# Arabidopsis thaliana 2-oxoglutarate-dependent dioxygenase AOP3 (AOP3)

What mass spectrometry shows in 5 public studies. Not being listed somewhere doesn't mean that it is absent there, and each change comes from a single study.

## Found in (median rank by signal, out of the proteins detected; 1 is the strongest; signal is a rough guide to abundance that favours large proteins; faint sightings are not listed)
dry seed [#560 of 2800 (1 study)]
seed [#690 of 1400 (3 studies, 400 to 820)]

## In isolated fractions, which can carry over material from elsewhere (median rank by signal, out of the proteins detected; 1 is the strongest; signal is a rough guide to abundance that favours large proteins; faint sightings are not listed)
seed, monosomes [#1400 of 6300 (1 study)]
seed, polysomes [#1500 of 5300 (1 study)]

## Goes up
seeds of Arabidopsis thaliana accession Cvi-0 vs seeds of Arabidopsis thaliana accession Col-0; Cvi-0 vs Col-0, imbibed seeds, monosomal fraction: 3.7-fold (n=3)
seeds of Arabidopsis thaliana accession Cvi-0 vs seeds of Arabidopsis thaliana accession Col-0; Cvi-0 vs Col-0, imbibed seeds, polysomal fraction: 2.7-fold (n=3)

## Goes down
seeds of Arabidopsis thaliana Col-0; 48 h vs 26 h after imbibition: 3.6-fold (n=3)
seeds of Arabidopsis thaliana accession Col-0; imbibed (48 h) vs after-ripened seeds, monosomal fraction: 7.8-fold (n=3)
seeds of Arabidopsis thaliana accession Col-0; imbibed (48 h) vs freshly harvested seeds, polysomal fraction: 4.4-fold (n=3)
seeds of Arabidopsis thaliana accession Cvi-0; imbibed (48 h) vs after-ripened seeds, monosomal fraction: 1.8-fold (n=3)